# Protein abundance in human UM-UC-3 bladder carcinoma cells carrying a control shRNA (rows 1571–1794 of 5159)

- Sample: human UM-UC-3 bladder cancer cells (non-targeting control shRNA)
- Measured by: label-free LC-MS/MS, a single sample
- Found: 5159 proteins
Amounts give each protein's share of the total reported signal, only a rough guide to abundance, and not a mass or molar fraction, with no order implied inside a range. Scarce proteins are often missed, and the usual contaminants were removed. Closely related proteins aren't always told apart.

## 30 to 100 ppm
symbol	protein
ACOT9	Acyl-coenzyme A thioesterase 9, mitochondrial
ACP1	Low molecular weight phosphotyrosine protein phosphatase
ADAM10	Disintegrin and metalloproteinase domain-containing protein 10
ADGRE5	Adhesion G protein-coupled receptor E5
ADNP	Activity-dependent neuroprotector homeobox protein
ADRM1	Proteasomal ubiquitin receptor ADRM1
AGK	Acylglycerol kinase, mitochondrial
AGO2	Protein argonaute-2
AK1	Adenylate kinase isoenzyme 1
AKAP12	A-kinase anchor protein 12
ANKFY1	Rabankyrin-5
ANXA4	Annexin A4
ARL6IP5	PRA1 family protein 3
ARL8B	ADP-ribosylation factor-like protein 8B
ASPH	Aspartyl/asparaginyl beta-hydroxylase
ATP5F1EP2	ATP synthase subunit epsilon-like protein, mitochondrial
ATP6V1B2	V-type proton ATPase subunit B, brain isoform
AURKB	Aurora kinase B
BIRC6	Dual E2 ubiquitin-conjugating enzyme/E3 ubiquitin-protein ligase BIRC6
C11orf54	Ester hydrolase C11orf54
C11orf68	UPF0696 protein C11orf68
CC2D1B	Coiled-coil and C2 domain-containing protein 1B
CD59	CD59 glycoprotein
CDC27	Cell division cycle protein 27 homolog
CDK11B	Cyclin-dependent kinase 11B
CDK2	Cyclin-dependent kinase 2
CDK4	Cyclin-dependent kinase 4
CELF1	CUGBP Elav-like family member 1
CEP41	Centrosomal protein of 41 kDa
CHAMP1	Chromosome alignment-maintaining phosphoprotein 1
CHD1L	Chromodomain-helicase-DNA-binding protein 1-like
CMBL	Carboxymethylenebutenolidase homolog
CNN2	Calponin-2
CPOX	Oxygen-dependent coproporphyrinogen-III oxidase, mitochondrial
CRK	Adapter molecule crk
CTR9	RNA polymerase-associated protein CTR9 homolog
CUX1	Protein CASP
CZIB	CXXC motif containing zinc binding protein
DARS2	Aspartate--tRNA ligase, mitochondrial
DDX20	Probable ATP-dependent RNA helicase DDX20
DDX41	Probable ATP-dependent RNA helicase DDX41
DDX54	ATP-dependent RNA helicase DDX54
DDX56	Probable ATP-dependent RNA helicase DDX56
DHCR24	Delta(24)-sterol reductase
DHX16	Pre-mRNA-splicing factor ATP-dependent RNA helicase DHX16
DHX37	Probable ATP-dependent RNA helicase DHX37
DHX38	Pre-mRNA-splicing factor ATP-dependent RNA helicase PRP16
DIAPH2	Protein diaphanous homolog 2
DIMT1	Dimethyladenosine transferase
DLGAP5	Disks large-associated protein 5
DNAAF5	Dynein axonemal assembly factor 5
DNM2	Dynamin-2
DNTTIP2	Deoxynucleotidyltransferase terminal-interacting protein 2
DPYSL3	Dihydropyrimidinase-related protein 3
DUS2	tRNA-dihydrouridine(20) synthase [NAD(P)+]-like
DYNLRB1	Dynein light chain roadblock-type 1
EAPP	E2F-associated phosphoprotein
EBP	3-beta-hydroxysteroid-Delta(8),Delta(7)-isomerase
ECD	Protein ecdysoneless homolog
ECSIT	Evolutionarily conserved signaling intermediate in Toll pathway, mitochondrial
EGFR	Epidermal growth factor receptor
EIF2B5	Translation initiation factor eIF2B subunit epsilon
EIF4A2	Eukaryotic initiation factor 4A-II
ELP1	Elongator complex protein 1
EML3	Echinoderm microtubule-associated protein-like 3
ENOPH1	Enolase-phosphatase E1
EPN1	Epsin-1
ERGIC1	Endoplasmic reticulum-Golgi intermediate compartment protein 1
ERLIN2	Erlin-2
ERMP1	Endoplasmic reticulum metallopeptidase 1
EXOC3	Exocyst complex component 3
FAM114A2	Protein FAM114A2
FLOT1	Flotillin-1
GLG1	Golgi apparatus protein 1
GLMN	Glomulin
GLS	Glutaminase kidney isoform, mitochondrial
GNE	Bifunctional UDP-N-acetylglucosamine 2-epimerase/N-acetylmannosamine kinase
GNL1	Guanine nucleotide-binding protein-like 1
GNS	N-acetylglucosamine-6-sulfatase
GSS	Glutathione synthetase
GTF2E2	Transcription initiation factor IIE subunit beta
H3C15	Histone H3.2
HBS1L	HBS1-like protein
HMMR	Hyaluronan mediated motility receptor
HNRNPH2	Heterogeneous nuclear ribonucleoprotein H2
HOOK3	Protein Hook homolog 3
HSD17B10	3-hydroxyacyl-CoA dehydrogenase type-2
IDI1	Isopentenyl-diphosphate Delta-isomerase 1
IFT25	Intraflagellar transport protein 25 homolog
IL18	Interleukin-18
JPT1	Jupiter microtubule associated homolog 1
KBTBD6	Kelch repeat and BTB domain-containing protein 6
KIF20A	Kinesin-like protein KIF20A
KPNA1	Importin subunit alpha-5
LACTB2	Endoribonuclease LACTB2
LARP4	La-related protein 4
LARP7	La-related protein 7
LBR	Delta(14)-sterol reductase LBR
LLGL1	Lethal(2) giant larvae protein homolog 1
LRRFIP1	Leucine-rich repeat flightless-interacting protein 1
LSM4	U6 snRNA-associated Sm-like protein LSm4
LSM6	U6 snRNA-associated Sm-like protein LSm6
LTN1	E3 ubiquitin-protein ligase listerin
LUZP1	Leucine zipper protein 1
MAD2L1	Mitotic spindle assembly checkpoint protein MAD2A
MAIP1	m-AAA protease-interacting protein 1, mitochondrial
MAK16	Protein MAK16 homolog
MEMO1	Protein MEMO1
MIX23	Protein MIX23
MME	Neprilysin
MRPL49	Large ribosomal subunit protein mL49
MRPS18B	Small ribosomal subunit protein mS40
MRPS23	Small ribosomal subunit protein mS23
MRPS35	Small ribosomal subunit protein mS35
MRPS7	Small ribosomal subunit protein uS7m
MT-ATP6	ATP synthase F(0) complex subunit a
NAA25	N-alpha-acetyltransferase 25, NatB auxiliary subunit
NAE1	NEDD8-activating enzyme E1 regulatory subunit
NAGK	N-acetyl-D-glucosamine kinase
NCBP1	Nuclear cap-binding protein subunit 1
NDE1	Nuclear distribution protein nudE homolog 1
NDUFB10	NADH dehydrogenase [ubiquinone] 1 beta subcomplex subunit 10
NDUFS2	NADH dehydrogenase [ubiquinone] iron-sulfur protein 2, mitochondrial
NDUFS8	NADH dehydrogenase [ubiquinone] iron-sulfur protein 8, mitochondrial
NDUFV1	NADH dehydrogenase [ubiquinone] flavoprotein 1, mitochondrial
NEDD4	E3 ubiquitin-protein ligase NEDD4
NELFB	Negative elongation factor B
NIPBL	Nipped-B-like protein
NOP14	Nucleolar protein 14
NPLOC4	Nuclear protein localization protein 4 homolog
NR3C1	Glucocorticoid receptor
NUDT2	Bis(5'-nucleosyl)-tetraphosphatase [asymmetrical]
NUP133	Nuclear pore complex protein Nup133
NUP37	Nucleoporin Nup37
NXF1	Nuclear RNA export factor 1
OCIAD2	OCIA domain-containing protein 2
OGA	Protein O-GlcNAcase
OSGEP	tRNA N6-adenosine threonylcarbamoyltransferase
OTUD6B	Deubiquitinase OTUD6B
OXSR1	Serine/threonine-protein kinase OSR1
P3H1	Prolyl 3-hydroxylase 1
P4HA1	Prolyl 4-hydroxylase subunit alpha-1
PAIP1	Polyadenylate-binding protein-interacting protein 1
PDS5A	Sister chromatid cohesion protein PDS5 homolog A
PGLS	6-phosphogluconolactonase
PGRMC1	Membrane-associated progesterone receptor component 1
PHF6	PHD finger protein 6
PIR	Pirin
POLD2	DNA polymerase delta subunit 2
POLR1A	DNA-directed RNA polymerase I subunit RPA1
PPP4R3A	Serine/threonine-protein phosphatase 4 regulatory subunit 3A
PRKAG1	5'-AMP-activated protein kinase subunit gamma-1
PRKCA	Protein kinase C alpha type
PRP4K	Serine/threonine-protein kinase PRP4 homolog
PRPF31	U4/U6 small nuclear ribonucleoprotein Prp31
PSMD10	26S proteasome non-ATPase regulatory subunit 10
PSMG1	Proteasome assembly chaperone 1
PSPC1	Paraspeckle component 1
PTPN1	Tyrosine-protein phosphatase non-receptor type 1
PTRH2	Peptidyl-tRNA hydrolase 2, mitochondrial
PTRHD1	Putative peptidyl-tRNA hydrolase PTRHD1
PUM1	Pumilio homolog 1
PURA	Transcriptional activator protein Pur-alpha
PUS1	Pseudouridylate synthase 1 homolog
PUS7	Pseudouridylate synthase 7 homolog
RAB32	Ras-related protein Rab-32
RAB35	Ras-related protein Rab-35
RAVER1	Ribonucleoprotein PTB-binding 1
RBM10	RNA-binding protein 10
RBM22	Pre-mRNA-splicing factor RBM22
RHEB	GTP-binding protein Rheb
RIF1	Telomere-associated protein RIF1
RINT1	RAD50-interacting protein 1
RNPS1	RNA-binding protein with serine-rich domain 1
RPA2	Replication protein A 32 kDa subunit
RPAP3	RNA polymerase II-associated protein 3
RPIA	Ribose-5-phosphate isomerase
RPL7L1	Ribosomal protein uL30-like
RPS6KA3	Ribosomal protein S6 kinase alpha-3
SCAF8	SR-related and CTD-associated factor 8
SCRIB	Protein scribble homolog
SEC16A	Protein transport protein Sec16A
SEC22B	Vesicle-trafficking protein SEC22b
SEC24B	Protein transport protein Sec24B
SEPHS1	Selenide, water dikinase 1
SHCBP1	SHC SH2 domain-binding protein 1
SLC29A1	Equilibrative nucleoside transporter 1
SLC38A2	Sodium-coupled neutral amino acid symporter 2
SLU7	Pre-mRNA-splicing factor SLU7
SMARCB1	SWI/SNF-related matrix-associated actin-dependent regulator of chromatin subfamily B member 1
SMARCE1	SWI/SNF-related matrix-associated actin-dependent regulator of chromatin subfamily E member 1
SNAP23	Synaptosomal-associated protein 23
SNRPB2	U2 small nuclear ribonucleoprotein B''
SPAG5	Sperm-associated antigen 5
SPCS2	Signal peptidase complex subunit 2
SRSF11	Serine/arginine-rich splicing factor 11
SUGP2	SURP and G-patch domain-containing protein 2
SUMF2	Inactive C-alpha-formylglycine-generating enzyme 2
SYMPK	Symplekin
SYPL1	Synaptophysin-like protein 1
TELO2	Telomere length regulation protein TEL2 homolog
TEX10	Testis-expressed protein 10
THOC3	THO complex subunit 3
TK1	Thymidine kinase, cytosolic
TMEM214	Transmembrane protein 214
TOR4A	Torsin-4A
TRERF1	Transcriptional-regulating factor 1
TRMT10C	tRNA methyltransferase 10 homolog C
TUBGCP2	Gamma-tubulin complex component 2
TXN2	Thioredoxin, mitochondrial
UBE2E3	Ubiquitin-conjugating enzyme E2 E3
UBE2Z	Ubiquitin-conjugating enzyme E2 Z
UFM1	Ubiquitin-fold modifier 1
UGP2	UTP--glucose-1-phosphate uridylyltransferase
UNC45A	Protein unc-45 homolog A
URB1	Nucleolar pre-ribosomal-associated protein 1
UROD	Uroporphyrinogen decarboxylase
USP10	Ubiquitin carboxyl-terminal hydrolase 10
UTRN	Utrophin
VMA21	Vacuolar ATPase assembly integral membrane protein VMA21
VPS13C	Intermembrane lipid transfer protein VPS13C
WDR18	WD repeat-containing protein 18
ZC3H14	Zinc finger CCCH domain-containing protein 14
ZC3H15	Zinc finger CCCH domain-containing protein 15